Title: Outer nuclear layer proteome of mice with rod-specific Vhl knockout versus controls

The outer nuclear layer, which holds photoreceptor cell bodies, was isolated from retinas of 2.5-month-old mice lacking Vhl in rods and from controls. Loss of VHL stabilises the hypoxia-inducible factors, so rods behave as if chronically short of oxygen. This model is used to study how altered energy metabolism leads to photoreceptor degeneration.

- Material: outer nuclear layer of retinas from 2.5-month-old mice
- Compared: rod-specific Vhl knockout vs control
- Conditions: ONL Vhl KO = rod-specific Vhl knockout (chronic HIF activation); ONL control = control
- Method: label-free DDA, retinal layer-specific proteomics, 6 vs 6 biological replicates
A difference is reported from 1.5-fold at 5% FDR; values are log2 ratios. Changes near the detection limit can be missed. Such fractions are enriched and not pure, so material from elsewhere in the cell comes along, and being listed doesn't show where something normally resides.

Of 3165 proteins tested, 14 were higher and 22 lower in “ONL Vhl KO” than in “ONL control”.

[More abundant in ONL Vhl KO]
Pcca [Q91ZA3]: +2.2, 6/6 agree; Bod1l [E9Q6J5]: +1.5, 6/6 agree; Ift25 [Q9D6H2]: +1.2, 6/6 agree; Exosc3 [Q7TQK4]: +1.1, 6/6 agree; Glg1 [Q61543]: +1.1, 6/6 agree; Wtap [Q9ER69]: +0.9, 6/6 agree; Epb41l3 [Q9WV92]: +0.9, 6/6 agree; Mif [P34884]: +0.9, 6/6 agree; Galk1 [Q9R0N0]: +0.8, 6/6 agree; Fhl1 [P97447]: +0.8, 6/6 agree; Dnajb6 [O54946]: +0.7, 6/6 agree; Tdg [P56581]: +0.7, 6/6 agree; Dctn5 [Q9QZB9]: +0.6, 6/6 agree; Sp4 [Q62445]: +0.6, 6/6 agree.

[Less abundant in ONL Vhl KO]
Clic4 [Q9QYB1]: -2.6, 5/5 agree; Rtn4rl2 [Q7M6Z0]: -2.3, 6/6 agree; Ythdf3 [Q8BYK6]: -2.2, 4/4 agree; Ndufaf1 [Q9CWX2]: -2.0, 2/2 agree; Naa20 [P61600]: -1.9, 6/6 agree; Atp2b2 [Q9R0K7]: -1.7, 6/6 agree; Abcb8 [Q9CXJ4]: -1.7, 6/6 agree; Eif4g3 [Q80XI3]: -1.4, 4/4 agree; Flywch1 [Q8CI03]: -1.3, 6/6 agree; Plec [Q9QXS1]: -1.2, 6/6 agree; Mtch2 [Q791V5]: -1.2, 6/6 agree; Csnk1g3 [Q8C4X2]: -1.1, 6/6 agree; Nelfcd [Q922L6]: -1.0, 6/6 agree; Htra2 [Q9JIY5]: -0.9, 6/6 agree; Clcc1 [Q99LI2]: -0.9, 6/6 agree; Luc7l [Q9CYI4]: -0.8, 6/6 agree.
Gpx1 [P11352]: -0.7, 6/6 agree; Sdha [Q8K2B3]: -0.7, 6/6 agree; C1qbp [O35658]: -0.7, 6/6 agree; Yes1 [Q04736]: -0.6, 6/6 agree; Dlat [Q8BMF4]: -0.6, 6/6 agree; Abhd6 [Q8R2Y0]: -0.6, 6/6 agree.

Several decreases are mitochondrial, including the succinate dehydrogenase flavoprotein, the E2 subunit of pyruvate dehydrogenase, the complex I assembly factor NDUFAF1, MTCH2, HTRA2 and C1QBP, in line with weakened oxidative metabolism. Relatively few proteins pass the strict test here; the knockout is expressed patchily across the rods and the layer also contains cones and Müller glia, which dilutes the effect.